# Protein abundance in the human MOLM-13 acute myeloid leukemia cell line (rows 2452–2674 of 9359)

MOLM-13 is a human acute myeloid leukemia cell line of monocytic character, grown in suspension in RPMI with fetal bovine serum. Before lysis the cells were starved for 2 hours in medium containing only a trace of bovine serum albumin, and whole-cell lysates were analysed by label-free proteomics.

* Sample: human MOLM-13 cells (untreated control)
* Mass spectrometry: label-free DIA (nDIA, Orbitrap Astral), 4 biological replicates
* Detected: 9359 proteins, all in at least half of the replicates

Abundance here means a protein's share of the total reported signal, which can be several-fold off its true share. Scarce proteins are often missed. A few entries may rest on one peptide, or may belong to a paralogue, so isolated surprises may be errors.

gene name,share (ppm)
IGF2BP3,60
TRAPPC4,60
MRPL18,60
CHTOP,60
ARSB,59
COPS7A,59
VMA21,59
YY1,59
LEMD3,59
BRD4,59
ISOC2,59
BRK1,59
NDUFA7,59
OSBP2,59
MRPL28,59
RIF1,59
AFG2A,59
CNOT3,59
MAST4,59
RDH13,59
SEPHS2,59
ZNF638,59
CNOT10,59
RUFY1,59
GHITM,59
CCDC93,59
CUTC,59
HSDL2,59
COIL,59
MCCC2,59
GGA2,59
GMPR2,59
OSBPL8,59
AP2A2,59
FAF1,59
EIF2B2,59
SLX9,59
PTER,58
CNOT2,58
UTP15,58
CELF1,58
ARF5,58
LRPAP1,58
GMDS,58
CPS1,58
EXOC4,58
EED,58
GPAA1,58
OGFR,58
MEPCE,58
AGFG1,58
ELP2,58
CAMK2D,58
KPNA5,58
GPX4,58
TUBGCP2,58
NXF1,58
LPCAT3,58
NCKAP1,58
SNX12,58
EIPR1,58
TFCP2,58
ALAD,58
MIPEP,58
PHAX,58
RNASE3,58
PITRM1,58
IPO8,58
NDUFS6,58
AKR1D1,58
DDX56,58
TGS1,58
GATAD2B,58
PAAF1,57
OGA,57
RRP15,57
CLPTM1,57
SMARCE1,57
USP4,57
MACF1,57
BLOC1S2,57
NPLOC4,57
STK3,57
LACTB,57
SNAP23,57
SMARCC2,57
CHAF1B,57
PBRM1,57
GORASP2,57
OXA1L,57
MAPRE2,57
HMGCL,57
FER1L4,57
VPS26B,57
NQO1,57
LRRC8C,57
DYNC1LI2,57
UBL4A,57
VPS13C,56
WDR74,56
UBE2J1,56
UTP18,56
RIC8A,56
NECAP2,56
NOL9,56
CNPY3,56
MTX1,56
MRPS24,56
MCU,56
TRMT2A,56
STK10,56
CDC27,56
NT5DC2,56
ILKAP,56
MPI,56
NUDT2,56
DRG2,56
LIMA1,56
MRPS33,56
ACYP1,56
SPC24,56
TRMT1,56
ATP6AP2,56
ATF1,56
FLRT3,56
TEX10,56
HGS,56
ARPC1A,56
ABR,55
ZC3H14,55
THUMPD1,55
PRKRA,55
EML3,55
SAAL1,55
GNA13,55
FXN,55
DOCK8,55
GCLM,55
LSM14A,55
ANKRD17,55
FRG1,55
PHF5A,55
TRIP12,55
CIAO2B,55
CISD1,55
MORF4L2,55
LSM1,55
HTATSF1,55
UTP14C,55
NSA2,55
RAB34,55
ARHGAP9,55
ARHGAP18,55
KDM3B,55
MYORG,55
TRAM1,55
DBR1,55
LSG1,55
SMAP,55
USP24,55
ALG3,55
FLOT1,55
RAB11FIP1,55
PLD4,55
MAP1S,55
SMARCD2,55
PAXX,55
ALDH1L2,55
POFUT1,55
DDX24,55
GUSB,55
TRAPPC5,55
ACSL1,55
F11R,54
SUPT4H1,54
EEA1,54
RPP40,54
ARRB1,54
PDIA5,54
PPAN,54
NSUN5,54
TACC1,54
ANAPC7,54
DNAJC2,54
PIK3C3,54
CMSS1,54
EXOSC1,54
NUP35,54
TESC,54
DDX10,54
RING1,54
RAB6A,54
SMAD9,54
AGL,54
PGM3,54
PLS3,54
LZIC,54
ABI1,54
SMAP1,54
USP47,54
CDK9,54
C5orf22,54
SBNO1,54
TTC4,54
UBA5,53
FHOD1,53
SLK,53
SQSTM1,53
RBM22,53
COMMD10,53
GOLGA7,53
RBM27,53
MPHOSPH10,53
MRPS15,53
AIF1,53
RETSAT,53
SYK,53
CYB5R1,53
MTPAP,53
SETD7,53
SPAG9,53
ESF1,53
MT-ND1,53